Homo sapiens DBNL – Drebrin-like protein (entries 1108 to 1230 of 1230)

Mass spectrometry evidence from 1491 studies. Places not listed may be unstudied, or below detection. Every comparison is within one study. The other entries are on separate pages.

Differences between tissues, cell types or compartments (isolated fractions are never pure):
- Homo sapiens; KURAMOCHI vs CAOV3 cells: 2-fold lower (n=6)
- human neural stem cells; nucleus vs cytosol: 1.6-fold lower (n=4)
- Homo sapiens; PC3 vs 22RV1 cells, both vehicle controls in full medium: 2.4-fold lower (n=2)
- Homo sapiens; RKO cells vs iPSCs: 1.7-fold higher (n=3)
- Homo sapiens skeletal muscle; type II vs type I fibers, before training: 2.1-fold lower (n=12)
- Homo sapiens; skull vs pelvis: 1.5-fold higher (n=15)
- human SW480 colorectal cancer cells; small extracellular vesicles vs cell lysate: 8.1-fold higher (n=3)
- human SW480 colorectal cancer cells; large extracellular vesicles vs cell lysate: 11-fold higher (n=3)
- human SW480 colorectal cancer cells; small membrane-bound remnants vs cell lysate: 4.6-fold higher (n=3)
- human SW620 colorectal cancer cells; small extracellular vesicles vs cell lysate: 11-fold higher (n=3)
- human SW620 colorectal cancer cells; large extracellular vesicles vs cell lysate: 13-fold higher (n=3)
- human SW620 colorectal cancer cells; small membrane-bound remnants vs cell lysate: 4.3-fold higher (n=3)

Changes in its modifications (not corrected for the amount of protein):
- S141 phosphorylation (Q9UJU6): human OVCAR5 ovarian cancer cells; cisplatin for 24 h vs untreated, V5 control cells: 2.5-fold lower (n=4)
- S141 phosphorylation (Q9UJU6): human OVCAR5 ovarian cancer cells; cisplatin for 24 h vs untreated, V5-CT45 cells: 4.9-fold lower (n=4)
- S141 phosphorylation (Q9UJU6): human retinal pigment epithelial cells; okadaic acid vs untreated: 3.1-fold higher (n=3)
- S146 phosphorylation (Q9UJU6): human ML-1 cells; 10% serum (10 min) vs untreated: 4.9-fold lower (n=4)
- S160 phosphorylation (Q9UJU6): human ML-1 cells; 10% serum (10 min) vs untreated: 3.4-fold lower (n=4)
- S178 phosphorylation (Q9UJU6): human BL-2 Burkitt lymphoma cells; 30 min anti-IgM stimulation vs unstimulated, both with DMSO solvent: 2.3-fold higher (n=2)
- S232 phosphorylation (Q9UJU6): human BL-2 Burkitt lymphoma cells; 30 min anti-IgM stimulation vs unstimulated, both with DMSO solvent: 1.8-fold lower (n=2)
- S232 phosphorylation (Q9UJU6): human DLD-1 cells; 10% serum (10 min) vs untreated: 1.7-fold lower (n=4)
- S232 phosphorylation (Q9UJU6): human HaCaT cells; 10% serum (10 min) vs untreated: 1.7-fold lower (n=4)
- S232 phosphorylation (Q9UJU6): human JMSU1 bladder cancer cells; erdafitinib-resistant vs parental: 3.7-fold higher (n=3)
- S232 phosphorylation (Q9UJU6): human liver cancer cells; PIM3 overexpression vs control: 1.9-fold higher (n=3)
- S232 phosphorylation (Q9UJU6): human MIA PaCa-2 pancreatic cancer cells; MRTX1257 (24 h) vs DMSO: 1.8-fold lower (n=4)
- S232 phosphorylation (Q9UJU6): human retinal pigment epithelial cells; USP7 inhibitor (2 h) vs untreated: 1.6-fold higher (n=3)
- S232 phosphorylation (Q9UJU6): human retinal pigment epithelial cells; USP7 inhibitor (4 h) vs untreated: 1.6-fold higher (n=2)
- S232 phosphorylation (Q9UJU6): human RPE-1 retinal pigment epithelial cells; DYRK1A(WT)-SFB overexpression vs parental: 1.9-fold lower (n=4)
- S232 phosphorylation (Q9UJU6): human RPE-1 retinal pigment epithelial cells; kinase-dead DYRK1A(K188R)-SFB vs wild-type DYRK1A-SFB overexpression: 2.3-fold higher (n=4)
- S232 phosphorylation (Q9UJU6): differentiated human SGBS adipocytes at day 12; 2 µM rosiglitazone vs solvent control: quantified only in rosiglitazone (n=4)
- S232 phosphorylation (Q9UJU6): human SW-480 colorectal adenocarcinoma cells; LB-100 (4 µM, 12 h) vs untreated: 2-fold higher (n=4)
- S232 phosphorylation (Q9UJU6): human SW837 colorectal cancer cells; MRTX1257 (72 h) vs DMSO: 1.5-fold lower (n=4)
- S232 phosphorylation (Q9UJU6): human U2OS osteosarcoma cells; ionizing irradiation vs untreated, urea lysis: 2.2-fold lower (n=3)
- S24 phosphorylation (Q9UJU6): human MM.1S multiple myeloma cells; 18 nM carfilzomib (24 h) vs DMSO: 12-fold higher (n=3)
- S24 phosphorylation (Q9UJU6): human OVCAR-8 ovarian cancer cells; brigatinib (2.5 µM, 24 h) vs untreated: 1.5-fold lower (n=3)
- S24 phosphorylation (Q9UJU6): human retinal pigment epithelial cells; USP7 inhibitor (2 h) vs untreated: 1.4-fold higher (n=3)
- S24 phosphorylation (Q9UJU6): human retinal pigment epithelial cells; USP7 inhibitor (4 h) vs untreated: 1.8-fold higher (n=2)
- S269 phosphorylation (Q9UJU6): human 5637 bladder cancer cells; hypoxia and glucose deprivation vs normoxia and glucose-replete: quantified only in 5637 normoxia (n=3)
- S269 phosphorylation (Q9UJU6): washed blood platelets from healthy adult volunteers; CRP-XL (10 µg/ml, 5 min) vs resting: 8.3-fold higher (n=5)
- S269 phosphorylation (Q9UJU6): human BT-474 cells; 10% serum (10 min) vs untreated: 1.7-fold lower (n=4)
- S269 phosphorylation (Q9UJU6): human hepatocellular carcinoma cells, phosphopeptide-enriched; glucagon vs vehicle: 2.4-fold higher (n=4)
- S269 phosphorylation (Q9UJU6): human foreskin fibroblast HFF-1 cells; monkeypox virus infection (24 h) vs mock: 5.3-fold higher (n=5)
- S269 phosphorylation (Q9UJU6): human OE19 oesophageal adenocarcinoma cells; lapatinib (24 h) vs DMSO: 2.3-fold lower (n=3)
- S269 phosphorylation (Q9UJU6): human OVCAR5 ovarian cancer cells; cisplatin for 24 h vs untreated, V5 control cells: 2.5-fold lower (n=4)
- S269 phosphorylation (Q9UJU6): human OVCAR5 ovarian cancer cells; cisplatin for 24 h vs untreated, V5-CT45 cells: 2-fold lower (n=4)
- S269 phosphorylation (Q9UJU6): human PANC-1 pancreatic carcinoma cells; vvDD-IL2 vaccinia virus infection vs mock: 1.8-fold lower (n=4)
- S269 phosphorylation (Q9UJU6): human retinal pigment epithelial cells; USP7 inhibitor (4 h) vs untreated: 1.5-fold higher (n=2)
- S269 phosphorylation (Q9UJU6): human retinal pigment epithelial cells; okadaic acid vs untreated: 1.7-fold higher (n=3)
- S269 phosphorylation (Q9UJU6): human RPE1 epithelial cells; DYRK1B-SFB overexpression (doxycycline, 36 h) vs DYRK1B control line: 3.1-fold higher (n=2)
- S269 phosphorylation (Q9UJU6): differentiated human SGBS adipocytes at day 12; 2 µM rosiglitazone vs solvent control: 2.6-fold higher (n=4)
- S269 phosphorylation (Q9UJU6): differentiated human SGBS adipocytes at day 12 vs human SGBS preadipocytes; differentiated adipocytes (solvent) vs preadipocytes: 4.6-fold lower (n=4)
- S269 phosphorylation (Q9UJU6): human skin-derived mast cells cultured from skin; SCF (8 min) vs untreated: 3.7-fold higher (n=3)
- S269 phosphorylation (Q9UJU6): human skin-derived mast cells cultured from skin; SCF (30 min) vs untreated: 4.5-fold higher (n=3)
- S269 phosphorylation (Q9UJU6): human skin-derived mast cells cultured from foreskin tissue; SCF (8 min) vs untreated: 3.7-fold higher (n=3)
- S269 phosphorylation (Q9UJU6): human skin-derived mast cells cultured from foreskin tissue; SCF (30 min) vs untreated: 4.5-fold higher (n=3)
- S269 phosphorylation (Q9UJU6): human SW-480 colorectal adenocarcinoma cells; LB-100 (4 µM, 12 h) vs untreated: 4.5-fold higher (n=4)
- S269 phosphorylation (Q9UJU6): CMAS knockout THP-1 macrophages stimulated with LPS; soluble Siglec-9 glycopolypeptide vs vehicle, both with LPS for 5 min: 1.7-fold lower (n=3)
- S269 phosphorylation (Q9UJU6): CMAS knockout THP-1 macrophages stimulated with LPS; lipid-tethered Siglec-9 glycopolypeptide vs vehicle, both with LPS for 5 min: 1.8-fold lower (n=3)
- S272 phosphorylation (Q9UJU6): human BT-474 cells; 10% serum (10 min) vs untreated: 150-fold lower (n=4)
- S272 phosphorylation (Q9UJU6): human retinal pigment epithelial cells; USP7 inhibitor (2 h) vs untreated: 1.5-fold higher (n=3)
- S272 phosphorylation (Q9UJU6): human retinal pigment epithelial cells; USP7 inhibitor (4 h) vs untreated: 1.9-fold higher (n=2)
- S272 phosphorylation (Q9UJU6): human retinal pigment epithelial cells; okadaic acid vs untreated: 4.8-fold higher (n=3)
- S272 phosphorylation (Q9UJU6): human RPE-1 retinal pigment epithelial cells; DYRK1A(WT)-SFB overexpression vs parental: 1.7-fold lower (n=4)
- S272 phosphorylation (Q9UJU6): human RPE-1 retinal pigment epithelial cells; kinase-dead DYRK1A(K188R)-SFB vs wild-type DYRK1A-SFB overexpression: 2-fold higher (n=4)
- S274 phosphorylation (Q9UJU6): human foreskin fibroblast HFF-1 cells; monkeypox virus infection (24 h) vs mock: 3-fold higher (n=5)
- S274 phosphorylation (Q9UJU6): human retinal pigment epithelial cells; USP7 inhibitor (4 h) vs untreated: 1.7-fold higher (n=2)
- S274 phosphorylation (Q9UJU6): human retinal pigment epithelial cells; okadaic acid vs untreated: 3.9-fold higher (n=3)
- S274 phosphorylation (Q9UJU6): human RPE1 epithelial cells; DYRK1B-SFB overexpression (doxycycline, 36 h) vs DYRK1B control line: 1.5-fold lower (n=2)
- S275 phosphorylation (Q9UJU6): human 59M ovarian cancer cells; CT45 siRNA vs control siRNA, carboplatin: 1.8-fold lower (n=4)
- S275 phosphorylation (Q9UJU6): human BL-2 Burkitt lymphoma cells; 30 min anti-IgM stimulation vs unstimulated, both with DMSO solvent: 2.1-fold lower (n=2)
- S275 phosphorylation (Q9UJU6): washed blood platelets from healthy adult volunteers; CRP-XL (10 µg/ml, 5 min) vs resting: 1.4-fold higher (n=5)
- S275 phosphorylation (Q9UJU6): human cardiac myocytes (HCM) in culture; 10% serum (10 min) vs untreated: 2.3-fold lower (n=4)
- S275 phosphorylation (Q9UJU6): human primary CD8+ T cells; prostaglandin E2 vs untreated: 3.4-fold lower (n=5)
- S275 phosphorylation (Q9UJU6): human HaCaT cells; 10% serum (10 min) vs untreated: 1.7-fold lower (n=4)
- S275 phosphorylation (Q9UJU6): human HEK293 cells; 14H SGK inhibitor vs DMSO, both with IGF1: 1.5-fold lower (n=3)
- S275 phosphorylation (Q9UJU6): human MM.1S multiple myeloma cells; z-VAD-FMK added to carfilzomib vs carfilzomib alone: 2.4-fold higher (n=3)
- S275 phosphorylation (Q9UJU6): human retinal pigment epithelial cells; USP7 inhibitor (2 h) vs untreated: 1.8-fold higher (n=3)
- S275 phosphorylation (Q9UJU6): human retinal pigment epithelial cells; USP7 inhibitor (4 h) vs untreated: 1.8-fold higher (n=2)
- S275 phosphorylation (Q9UJU6): human retinal pigment epithelial cells; okadaic acid vs untreated: 2.7-fold higher (n=3)
- S275 phosphorylation (Q9UJU6): differentiated human SGBS adipocytes at day 12 vs human SGBS preadipocytes; differentiated adipocytes (solvent) vs preadipocytes: quantified only in preadipocytes (n=4)
- S275 phosphorylation (Q9UJU6): human pluripotent stem cells differentiating into cerebral organoids; 4 days vs 0 min of differentiation: 2-fold lower (n=4)
- S275 phosphorylation (Q9UJU6): human pluripotent stem cells differentiating into cerebral organoids; 8 days vs 0 min of differentiation: 1.7-fold lower (n=4)
- S275 phosphorylation (Q9UJU6): human SW-480 colorectal adenocarcinoma cells; LB-100 (4 µM, 12 h) vs untreated: 3-fold higher (n=4)
- S283 phosphorylation (Q9UJU6): human BL-2 Burkitt lymphoma cells; 30 min anti-IgM stimulation vs unstimulated, both with DMSO solvent: 1.7-fold higher (n=2)
- S283 phosphorylation (Q9UJU6): human BT-474 cells; 10% serum (10 min) vs untreated: 1.5-fold higher (n=4)
- S283 phosphorylation (Q9UJU6): human cardiac myocytes (HCM) in culture; 10% serum (10 min) vs untreated: 1.6-fold higher (n=4)
- S283 phosphorylation (Q9UJU6): human DLD-1 cells; 10% serum (10 min) vs untreated: 2-fold higher (n=4)
- S283 phosphorylation (Q9UJU6): human HCT116 cells; Salmonella infection (2 h) vs uninfected: 1.6-fold lower (n=3)
- S283 phosphorylation (Q9UJU6): human HepG2 cells; 10% serum (10 min) vs untreated: 2.4-fold higher (n=4)
- S283 phosphorylation (Q9UJU6): human Jurkat T cells; activation for 18 h vs unstimulated: 1.5-fold higher (n=3)
- S283 phosphorylation (Q9UJU6): human MIA PaCa-2 pancreatic cancer cells; MRTX1257 (24 h) vs DMSO: 1.8-fold lower (n=4)
- S283 phosphorylation (Q9UJU6): human ML-1 cells; 10% serum (10 min) vs untreated: 1.5-fold higher (n=4)
- S283 phosphorylation (Q9UJU6): human PANC-1 pancreatic carcinoma cells; vvDD-IL2 vaccinia virus infection vs mock: 1.5-fold lower (n=4)
- S283 phosphorylation (Q9UJU6): human retinal pigment epithelial cells; USP7 inhibitor (2 h) vs untreated: 1.7-fold higher (n=3)
- S283 phosphorylation (Q9UJU6): human retinal pigment epithelial cells; USP7 inhibitor (4 h) vs untreated: 1.9-fold higher (n=2)
- S283 phosphorylation (Q9UJU6): human retinal pigment epithelial cells; okadaic acid vs untreated: 4.3-fold higher (n=3)
- S283 phosphorylation (Q9UJU6): human RPE1 epithelial cells; DYRK1B-SFB overexpression (doxycycline, 36 h) vs DYRK1B control line: 1.7-fold lower (n=2)
- S283 phosphorylation (Q9UJU6): human RPE-1 retinal pigment epithelial cells; DYRK1A(WT)-SFB overexpression vs parental: 1.5-fold lower (n=4)
- S283 phosphorylation (Q9UJU6): human RPE-1 retinal pigment epithelial cells; kinase-dead DYRK1A(K188R)-SFB vs wild-type DYRK1A-SFB overexpression: 1.6-fold higher (n=4)
- S283 phosphorylation (Q9UJU6): human skin-derived mast cells cultured from skin; SCF (8 min) vs untreated: 4.7-fold higher (n=3)
- S283 phosphorylation (Q9UJU6): human skin-derived mast cells cultured from skin; SCF (30 min) vs untreated: 9.9-fold higher (n=3)
- S283 phosphorylation (Q9UJU6): human skin-derived mast cells cultured from foreskin tissue; SCF (8 min) vs untreated: 5.3-fold higher (n=3)
- S283 phosphorylation (Q9UJU6): human skin-derived mast cells cultured from foreskin tissue; SCF (30 min) vs untreated: 9.9-fold higher (n=3)
- T26 phosphorylation (Q9UJU6): washed blood platelets from healthy adult volunteers; CRP-XL (10 µg/ml, 5 min) vs resting: 1.3-fold lower (n=5)
- T270 phosphorylation (Q9UJU6): human retinal pigment epithelial cells; USP7 inhibitor (4 h) vs untreated: 2-fold higher (n=2)
- T270 phosphorylation (Q9UJU6): human retinal pigment epithelial cells; okadaic acid vs untreated: 1.7-fold higher (n=3)
- T291 phosphorylation (Q9UJU6): human BL-2 Burkitt lymphoma cells; 30 min anti-IgM stimulation vs unstimulated, both with DMSO solvent: 2.7-fold lower (n=2)
- T291 phosphorylation (Q9UJU6): human BT-474 cells; 10% serum (10 min) vs untreated: 2.5-fold lower (n=4)
- T291 phosphorylation (Q9UJU6): human coronary artery endothelial cells in culture; VEGFA (5 min) vs untreated: 2.6-fold lower (n=4)
- T291 phosphorylation (Q9UJU6): human coronary artery endothelial cells in culture; VEGFA (15 min) vs untreated: 4.9-fold lower (n=4)
- T291 phosphorylation (Q9UJU6): human DLD-1 cells; 10% serum (10 min) vs untreated: 2.3-fold lower (n=4)
- T291 phosphorylation (Q9UJU6): human MCF7 breast cancer cells; palbociclib-resistant vs palbociclib-sensitive, both LTED in oestrogen-deprived medium: 5-fold higher (n=3)
- T291 phosphorylation (Q9UJU6): human MIA PaCa-2 cells; 10% serum (10 min) vs untreated: 1.6-fold lower (n=4)
- T291 phosphorylation (Q9UJU6): human ML-1 cells; 10% serum (10 min) vs untreated: 1.6-fold lower (n=4)
- T291 phosphorylation (Q9UJU6): human OE19 oesophageal adenocarcinoma cells; lapatinib (24 h) vs DMSO: 2.3-fold lower (n=3)
- T291 phosphorylation (Q9UJU6): human retinal pigment epithelial cells; USP7 inhibitor (4 h) vs untreated: 1.5-fold higher (n=2)
- T291 phosphorylation (Q9UJU6): human pluripotent stem cells differentiating into cerebral organoids; 8 days vs 0 min of differentiation: 2-fold higher (n=4)
- T291 phosphorylation (Q9UJU6): human SW-480 colorectal adenocarcinoma cells; LB-100 (4 µM, 12 h) vs untreated: 5.1-fold higher (n=4)
- T291 phosphorylation (Q9UJU6): human SW837 colorectal cancer cells; MRTX1257 (24 h) vs DMSO: 1.3-fold lower (n=4)
- T291 phosphorylation (Q9UJU6): human T24 bladder cancer cells; hypoxia and glucose deprivation vs normoxia and glucose-replete: 4-fold lower (n=3)
- T291 phosphorylation (Q9UJU6): CMAS knockout THP-1 macrophages stimulated with LPS; lipid-tethered Siglec-9 glycopolypeptide vs vehicle, both with LPS for 5 min: 1.5-fold lower (n=3)
- Y162 tyrosine phosphorylation (Q9UJU6): human HBL1 B-cell lymphoma cells; CSK inhibitor (120 min) vs DMSO: 2.5-fold lower (n=3)
- Y162 phosphorylation (Q9UJU6): human SW620 colorectal carcinoma cells; regorafenib, selumetinib, vemurafenib and GDC-0994 combination vs vehicle: 1.6-fold lower (n=2)
- Y162 tyrosine phosphorylation (Q9UJU6): human TMD8 B-cell lymphoma cells; CSK inhibitor (15 min) vs DMSO: 2.1-fold lower (n=3)